# St3gal4 (CMP-N-acetylneuraminate-beta-galactosamide-alpha-2,3-sialyltransferase 4), Rattus norvegicus

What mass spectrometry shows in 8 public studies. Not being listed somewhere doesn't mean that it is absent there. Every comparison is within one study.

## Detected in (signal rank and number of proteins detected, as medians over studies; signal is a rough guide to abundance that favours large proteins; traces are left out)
  submandibular gland  no. 1700 of 4700 (1 study)
  spinal cord  no. 3300 of 7100 (1 study)
  bone marrow mesenchymal stromal cells  no. 4500 of 7300 (1 study)
  INS-1E cells  no. 5500 of 10000 (1 study)

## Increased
  6 h after oleic acid vs before treatment — lung tissue of rats — 1.6-fold (n=3)
  24 h after oleic acid vs before treatment — lung tissue of rats — 1.8-fold (n=3)
  Fbxw7 siRNA knockdown vs non-targeting control siRNA — rat primary oligodendrocyte precursor cells differentiated into oligodendrocytes in culture for 72 h after siRNA electroporation — 1.3-fold (n=5)

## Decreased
  1 day of differentiation vs undifferentiated myoblasts — membrane-enriched fraction of rat L6 myoblast cell line differentiated into myotubes — 1.6-fold (n=3)
  3 days of differentiation vs undifferentiated myoblasts — membrane-enriched fraction of rat L6 myoblast cell line differentiated into myotubes — 1.9-fold (n=3)
  7-day myotubes vs undifferentiated myoblasts — membrane-enriched fraction of rat L6 myoblast cell line differentiated into myotubes — 2.8-fold (n=3)

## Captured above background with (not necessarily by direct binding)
  UV crosslinking vs no UV, after pacSph labelling — streptavidin pull-downs of pacSph-labelled sphingolipid-protein complexes from Sgpl1-knockout rat Ins1E cells — 5.9-fold (n=4, technical repeats)

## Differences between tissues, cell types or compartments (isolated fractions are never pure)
  cytoplasm vs total lysate — Rattus norvegicus INS-1E cells — 21-fold lower (n=3)
  membrane fraction vs total lysate — Rattus norvegicus INS-1E cells — 1.5-fold higher (n=3)